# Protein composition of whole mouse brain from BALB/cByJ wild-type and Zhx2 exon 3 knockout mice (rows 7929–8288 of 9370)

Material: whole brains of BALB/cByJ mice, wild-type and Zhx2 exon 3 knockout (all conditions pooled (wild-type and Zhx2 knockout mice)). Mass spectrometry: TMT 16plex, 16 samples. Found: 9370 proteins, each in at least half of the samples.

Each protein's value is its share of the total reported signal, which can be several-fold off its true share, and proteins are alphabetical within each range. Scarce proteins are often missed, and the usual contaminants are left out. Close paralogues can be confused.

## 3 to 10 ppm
gene_name	protein
Acd	Adrenocortical dysplasia protein
Acot6	Acyl-coenzyme A thioesterase 6
Adat1	tRNA-specific adenosine deaminase 1
Adcy7	Adenylate cyclase type 7
Aldh1a3	Retinaldehyde dehydrogenase 3
Alg13	UDP-N-acetylglucosamine transferase subunit ALG13
Alg3	Dol-P-Man:Man(5)GlcNAc(2)-PP-Dol alpha-1,3-mannosyltransferase
Als2cl	ALS2 C-terminal-like protein
Anapc16	Anaphase-promoting complex subunit 16
Ankrd16	Ankyrin repeat domain-containing protein 16
Ankrd26	Ankyrin repeat domain-containing protein 26
Ankrd34c	Ankyrin repeat domain-containing protein 34C
Ankrd40	Ankyrin repeat domain-containing protein 40
Ankrd45	Ankyrin repeat domain-containing protein 45
Ankrd54	Ankyrin repeat domain-containing protein 54
Ano2	Anoctamin-2
Ap4s1	AP-4 complex subunit sigma-1
Apbb2	Amyloid beta precursor protein binding family B member 2
Arhgap24	Rho GTPase-activating protein 24
Arhgap42	Rho GTPase-activating protein 42
Arhgap45	Rho GTPase-activating protein 45
Armh4	Armadillo-like helical domain-containing protein 4
Ascc2	Activating signal cointegrator 1 complex subunit 2
Atf6	Cyclic AMP-dependent transcription factor ATF-6 alpha
Atg101	Autophagy-related protein 101
Atg4d	Cysteine protease ATG4D
Atm	Serine-protein kinase ATM
Axl	Tyrosine-protein kinase receptor UFO
Azgp1	Zinc-alpha-2-glycoprotein
B3galt5	Beta-1,3-galactosyltransferase 5
B3GNT2	N-acetyllactosaminide beta-1,3-N-acetylglucosaminyltransferase 2
B9d1	B9 domain-containing protein 1
Bak1	Bcl-2 homologous antagonist/killer
Baz2a	Bromodomain adjacent to zinc finger domain protein 2A
Baz2b	Bromodomain adjacent to zinc finger domain protein 2B
Bcl9	B-cell CLL/lymphoma 9 protein
Bdnf	Neurotrophic factor BDNF precursor form
Bin3	Bridging integrator 3
Bmi1	Polycomb complex protein BMI-1
Brat1	Integrator complex assembly factor BRAT1
Brf1	Transcription factor IIIB 90 kDa subunit
C4bpa	C4b-binding protein
Cacna1d	Voltage-dependent L-type calcium channel subunit alpha-1D
Capn10	Calpain-10
Casp1	Caspase-1
Cbln2	Cerebellin-2
Ccdc184	Coiled-coil domain-containing protein 184
Ccdc32	Coiled-coil domain-containing protein 32
Ccnk	Cyclin-K
Cdh23	Cadherin-23
Cdk4	Cyclin-dependent kinase 4
Cdk5r1	Cyclin-dependent kinase 5 activator 1
Cep120	Centrosomal protein of 120 kDa
Cept1	Choline/ethanolaminephosphotransferase 1
Cfi	Complement factor I
Chchd7	Coiled-coil-helix-coiled-coil-helix domain-containing protein 7
Chic1/Chic2	Cysteine-rich hydrophobic domain-containing protein 1
Cib1	Calcium and integrin-binding protein 1
Ckmt2	Creatine kinase S-type, mitochondrial
Clasrp	CLK4-associating serine/arginine rich protein
Clptm1l	Lipid scramblase CLPTM1L
Cmtm6	CKLF-like MARVEL transmembrane domain-containing protein 6
Coa6	Cytochrome c oxidase assembly factor 6 homolog
Coq4	Ubiquinone biosynthesis protein COQ4 homolog, mitochondrial
Cox17	Cytochrome c oxidase copper chaperone
Cpt1b	Carnitine O-palmitoyltransferase 1, muscle isoform
Crybb2	Beta-crystallin B2
Cyb5d2	Neuferricin
Cyp27a1	Sterol 26-hydroxylase, mitochondrial
Dalrd3	DALR anticodon-binding domain-containing protein 3
Dbh	Dopamine beta-hydroxylase
Dcaf12l1	DDB1- and CUL4-associated factor 12-like protein 1
Ddx31	ATP-dependent DNA helicase DDX31
Degs1	Sphingolipid delta(4)-desaturase DES1
Dennd2a	DENN domain-containing protein 2A
Dera	Deoxyribose-phosphate aldolase
Dlx6	Homeobox protein DLX-6
Dok4	Docking protein 4
Dsp	Desmoplakin
Dusp10	Dual specificity protein phosphatase 10
Dvl2	Segment polarity protein dishevelled homolog DVL-2
Dynlrb2	Dynein light chain roadblock-type 2
Dynlt1	Dynein light chain Tctex-type 1
Dynlt2b	Dynein light chain Tctex-type protein 2B
Echdc3	Enoyl-CoA hydratase domain-containing protein 3, mitochondrial
Eef2k	Eukaryotic elongation factor 2 kinase
Ehbp1l1	EH domain-binding protein 1-like protein 1
Eif2ak3	Eukaryotic translation initiation factor 2-alpha kinase 3
Elf2	ETS-related transcription factor Elf-2
Ell	RNA polymerase II elongation factor ELL
Elof1	Transcription elongation factor 1 homolog
Emc6	ER membrane protein complex subunit 6
En2	Homeobox protein engrailed-2
Epha3	Ephrin type-A receptor 3
Erf	ETS domain-containing transcription factor ERF
Ess2	Splicing factor ESS-2 homolog
Etfrf1	Electron transfer flavoprotein regulatory factor 1
Fam221a	Protein FAM221A
Fam241a	Uncharacterized protein FAM241A
Fam32a	Protein FAM32A
Fbxl19	F-box/LRR-repeat protein 19
Fbxl8	F-box/LRR-repeat protein 8
Fcer1g	High affinity immunoglobulin epsilon receptor subunit gamma
Fgd5	FYVE, RhoGEF and PH domain-containing protein 5
Fhod1	FH1/FH2 domain-containing protein 1
Fkbp7	Peptidyl-prolyl cis-trans isomerase FKBP7
Fmod	Fibromodulin
Frmd4b	FERM domain-containing protein 4B
Fyb1	FYN-binding protein 1
Galnt1	Polypeptide N-acetylgalactosaminyltransferase 1
Gas6	Growth arrest-specific protein 6
Gngt2	Guanine nucleotide-binding protein G(I)/G(S)/G(O) subunit gamma-T2
Gorasp1	Golgi reassembly-stacking protein 1
Gprc5c	G-protein coupled receptor family C group 5 member C
Gstm6	Glutathione S-transferase Mu 6
Gtf2a1	Transcription initiation factor IIA subunit 1
Habp2	Factor VII-activating protease
Heatr6	HEAT repeat-containing protein 6
Hectd2	Probable E3 ubiquitin-protein ligase HECTD2
Higd1a	HIG1 domain family member 1A, mitochondrial
Hsf4	Heat shock factor protein 4
Ice1	Little elongation complex subunit 1
Ifrd1	Interferon-related developmental regulator 1
Ift56	Intraflagellar transport protein 56
Inmt	Indolethylamine N-methyltransferase
Itm2a	Integral membrane protein 2A
Jag1	Protein jagged-1
Kansl1	KAT8 regulatory NSL complex subunit 1
Kat2b	Histone acetyltransferase KAT2B
Kcnf1	Voltage-gated potassium channel regulatory subunit KCNF1
Kcnmb4	Calcium-activated potassium channel subunit beta-4
Kctd2	BTB/POZ domain-containing protein KCTD2
Klf13	Krueppel-like factor 13
Klhl25	Kelch-like protein 25
Kxd1	KxDL motif-containing protein 1
Lamc3	Laminin subunit gamma-3
Lbh	Protein LBH
Lin54	Protein lin-54 homolog
Lmf2	Lipase maturation factor 2
Lmln	Leishmanolysin-like peptidase
Lpar1	Lysophosphatidic acid receptor 1
Lrp11	Low-density lipoprotein receptor-related protein 11
Lrp12	Low-density lipoprotein receptor-related protein 12
Lrrc24	Leucine-rich repeat-containing protein 24
Lsm3	U6 snRNA-associated Sm-like protein LSm3
Lsr	Lipolysis-stimulated lipoprotein receptor
Ly6c1/Ly6c2	Lymphocyte antigen 6C1
Man1a1	Mannosyl-oligosaccharide 1,2-alpha-mannosidase IA
Map2k3	Dual specificity mitogen-activated protein kinase kinase 3
Mapk7	Mitogen-activated protein kinase 7
Marchf6	E3 ubiquitin-protein ligase MARCHF6
Mbl2	Mannose-binding protein C
Mdk	Midkine
Med19	Mediator of RNA polymerase II transcription subunit 19
Med27	Mediator of RNA polymerase II transcription subunit 27
Med29	Mediator of RNA polymerase II transcription subunit 29
Mgme1	Mitochondrial genome maintenance exonuclease 1
Mgst1	Microsomal glutathione S-transferase 1
Minar1	Major intrinsically disordered Notch2-binding receptor 1
Mns1	Meiosis-specific nuclear structural protein 1
Mrpl42	Large ribosomal subunit protein mL42
Mrpl55	Large ribosomal subunit protein mL55
Mrps12	Small ribosomal subunit protein uS12m
Mrps18c	Small ribosomal subunit protein bS18m
Msrb3	Methionine-R-sulfoxide reductase B3, mitochondrial
Mterf3	Transcription termination factor 3, mitochondrial
Mthfr	Methylenetetrahydrofolate reductase (NADPH)
Mturn	Maturin
Myh3	Myosin-3
Myh8	Myosin-8
Myt1	Myelin transcription factor 1
Naa80	N-alpha-acetyltransferase 80
Narf	Nuclear prelamin A recognition factor
Nbr1	Next to BRCA1 gene 1 protein
Ncapd3	Condensin-2 complex subunit D3
Ncf2	Neutrophil cytosol factor 2
Ndst1	Bifunctional heparan sulfate N-deacetylase/N-sulfotransferase 1
Nek6	Serine/threonine-protein kinase Nek6
Neu1	Sialidase-1
Neurod2	Neurogenic differentiation factor 2
Nipal3	NIPA-like protein 3
Nol10	Nucleolar protein 10
Nop53	Ribosome biogenesis protein NOP53
Npas3	Neuronal PAS domain-containing protein 3
Nr3c2	Mineralocorticoid receptor
Nradd	Death domain-containing membrane protein NRADD
Ntpcr	Cancer-related nucleoside-triphosphatase homolog
Nudt13	NAD(P)H pyrophosphatase NUDT13, mitochondrial
Obp1a	Odorant-binding protein 1a
Obp1b	Odorant-binding protein 1b
Obsl1	Obscurin-like protein 1
Oprm1	Mu-type opioid receptor
Orai3	Protein orai-3
Orc4	Origin recognition complex subunit 4
P01790	Ig heavy chain V region M511
P01801	Ig heavy chain V-III region J606
P2rx4	P2X purinoceptor 4
Pank1	Pantothenate kinase 1
Pawr	PRKC apoptosis WT1 regulator protein
Pax6	Paired box protein Pax-6
Pcdhb14	Protocadherin beta-14
Pcolce	Procollagen C-endopeptidase enhancer 1
Pdcd2l	Programmed cell death protein 2-like
Pdrg1	p53 and DNA damage-regulated protein 1
Per1	Period circadian protein homolog 1
Pheta1	Sesquipedalian-1
Phf20	PHD finger protein 20
Phf23	PHD finger protein 23
Pias2	E3 SUMO-protein ligase PIAS2
Plekhf1	Pleckstrin homology domain-containing family F member 1
Plekhg3	Pleckstrin homology domain-containing family G member 3
Plekhh1	Pleckstrin homology domain-containing family H member 1
Plekhm3	Pleckstrin homology domain-containing family M member 3
Plpp4	Phospholipid phosphatase 4
Plpp6	Polyisoprenoid diphosphate/phosphate phosphohydrolase PLPP6
Plppr1	Phospholipid phosphatase-related protein type 1
Polr3d	DNA-directed RNA polymerase III subunit RPC4
Pomp	Proteasome maturation protein
Pon3	Serum paraoxonase/lactonase 3
Porcn	Protein-serine O-palmitoleoyltransferase porcupine
Pou6f1	POU domain, class 6, transcription factor 1
Ppm1j	Protein phosphatase 1J
Prdm10	PR domain zinc finger protein 10
Prdm15	PR domain zinc finger protein 15
Prkd2	Serine/threonine-protein kinase D2
Prmt2	Protein arginine N-methyltransferase 2
Prox1	Prospero homeobox protein 1
Psmg4	Proteasome assembly chaperone 4
Ptprc	Receptor-type tyrosine-protein phosphatase C
Ptrh1	Probable peptidyl-tRNA hydrolase
Pus3	tRNA pseudouridine(38/39) synthase
Pwp2	Periodic tryptophan protein 2 homolog
Pycr1	Pyrroline-5-carboxylate reductase 1, mitochondrial
Pyroxd1	Pyridine nucleotide-disulfide oxidoreductase domain-containing protein 1
Q3TTL0	Uncharacterized protein C3orf38 homolog
Q80WR5	UPF0688 protein C1orf174 homolog
Q8K207	Uncharacterized protein C1orf21 homolog
Ranbp17	Ran-binding protein 17
Rangrf	Ran guanine nucleotide release factor
Rasa4	Ras GTPase-activating protein 4
Rasgef1b	Ras-GEF domain-containing family member 1B
Rassf8	Ras association domain-containing protein 8
Rbks	Ribokinase
Rbm12b1	RNA-binding protein 12B-A
Rere	Arginine-glutamic acid dipeptide repeats protein
Rexo1	RNA exonuclease 1 homolog
Rfxap	Regulatory factor X-associated protein
Rgs4	Regulator of G-protein signaling 4
Ripk1	Receptor-interacting serine/threonine-protein kinase 1
Rit1	GTP-binding protein Rit1
Rnaseh2b	Ribonuclease H2 subunit B
Rnf10	E3 ubiquitin-protein ligase RNF10
Rnf146	E3 ubiquitin-protein ligase RNF146
Rnf170	E3 ubiquitin-protein ligase RNF170
Rnf41	E3 ubiquitin-protein ligase NRDP1
Rpp25	Ribonuclease P protein subunit p25
Rps6kb2	Ribosomal protein S6 kinase beta-2
Rubcn	Run domain Beclin-1-interacting and cysteine-rich domain-containing protein
S100a8	Protein S100-A8
Sall2	Sal-like protein 2
Samd10	Sterile alpha motif domain-containing protein 10
Scrt1	Transcriptional repressor scratch 1
Sema6b	Semaphorin-6B
Senp2	Sentrin-specific protease 2
Serpina3m	Serine protease inhibitor A3M
Serpind1	Heparin cofactor 2
Setd6	N-lysine methyltransferase SETD6
Sh2b2	SH2B adapter protein 2
Sh3bgr	SH3 domain-binding glutamic acid-rich protein
Shisa4	Protein shisa-4
Sirt3	NAD-dependent protein deacetylase sirtuin-3
Ski	Ski oncogene
Slc15a4	Solute carrier family 15 member 4
Slc22a8	Organic anion transporter 3
Slc35a2/Slc35a3	UDP-galactose translocator
Slc35e1	Solute carrier family 35 member E1
Slc6a6	Sodium- and chloride-dependent taurine transporter
Slc7a4	Cationic amino acid transporter 4
Slco2b1	Solute carrier organic anion transporter family member 2B1
Slit1	Slit homolog 1 protein
Smn1	Survival motor neuron protein
Snn	Stannin
Snx21	Sorting nexin-21
Sox10	Transcription factor SOX-10
Sp2	Transcription factor Sp2
Sp3	Transcription factor Sp3
Spns1	Protein spinster homolog 1
Spty2d1	Protein SPT2 homolog
Srl	Sarcalumenin
Ssr3	Translocon-associated protein subunit gamma
Stard8	StAR-related lipid transfer protein 8
Steap2	Metalloreductase STEAP2
Stk32a	Serine/threonine-protein kinase 32A
Sumf1	Formylglycine-generating enzyme
Supt20h	Transcription factor SPT20 homolog
Tab2	TGF-beta-activated kinase 1 and MAP3K7-binding protein 2
Taf2	Transcription initiation factor TFIID subunit 2
Tarbp2	RISC-loading complex subunit TARBP2
Tcaf2	TRPM8 channel-associated factor 2
Tcn2	Transcobalamin-2
Tctn2	Tectonic-2
Telo2	Telomere length regulation protein TEL2 homolog
Ten1	CST complex subunit TEN1
Tgfbi	Transforming growth factor-beta-induced protein ig-h3
Thap12	52 kDa repressor of the inhibitor of the protein kinase
Timp3	Metalloproteinase inhibitor 3
Tjap1	Tight junction-associated protein 1
Tlcd3b	Ceramide synthase
Tmco1	Calcium load-activated calcium channel
Tmco6	Transmembrane and coiled-coil domain-containing protein 6
Tmem115	Transmembrane protein 115
Tmem129	E3 ubiquitin-protein ligase TM129
Tmem151b	Transmembrane protein 151B
Tmem160	Transmembrane protein 160
Tmem165	Putative divalent cation/proton antiporter TMEM165
Tmem222	Transmembrane protein 222
Tmem223	Transmembrane protein 223
Tmem59	Transmembrane protein 59
Tnfaip8l2	Tumor necrosis factor alpha-induced protein 8-like protein 2
Tnip2	TNFAIP3-interacting protein 2
Tor1aip2	Torsin-1A-interacting protein 2
Tpgs2	Tubulin polyglutamylase complex subunit 2
Traf2	TNF receptor-associated factor 2
Trmt13	tRNA:m(4)X modification enzyme TRM13 homolog
Trmt44	Probable tRNA (uracil-O(2)-)-methyltransferase
Trmt61a	tRNA (adenine(58)-N(1))-methyltransferase catalytic subunit TRMT61A
Trps1	Zinc finger transcription factor Trps1
Tsc22d2	TSC22 domain family protein 2
Tsga10	Testis-specific gene 10 protein
Tspan13	Tetraspanin-13
Tspyl1	Testis-specific Y-encoded-like protein 1
Ttc12	Tetratricopeptide repeat protein 12
Tti2	TELO2-interacting protein 2
Ubn1	Ubinuclein-1
Unc119b	Protein unc-119 homolog B
Utp25	U3 small nucleolar RNA-associated protein 25 homolog
Utp3	Something about silencing protein 10
Vwa7	von Willebrand factor A domain-containing protein 7
Wdr46	WD repeat-containing protein 46
Whr1	Winged helix repair factor 1
Xpo6	Exportin-6
Xylt1	Xylosyltransferase 1
Yipf4	Protein YIPF4
Yju2	Splicing factor YJU2
Zcchc14	Zinc finger CCHC domain-containing protein 14
Zcrb1	Zinc finger CCHC-type and RNA-binding motif-containing protein 1
Zdhhc3	Palmitoyltransferase ZDHHC3
Zdhhc9	Palmitoyltransferase ZDHHC9
Zfp41	Zinc finger protein 41
Zkscan3	Zinc finger protein with KRAB and SCAN domains 3
Zmiz1	Zinc finger MIZ domain-containing protein 1
Znf280c	Zinc finger protein 280C
Znf316	Zinc finger protein 316
Znf319	Zinc finger protein 319
Znf579	Zinc finger protein 579
Znf592	Zinc finger protein 592
Znf609	Zinc finger protein 609
Znrf1	E3 ubiquitin-protein ligase ZNRF1
Zranb1	Ubiquitin thioesterase Zranb1
Zscan21	Zinc finger and SCAN domain-containing protein 21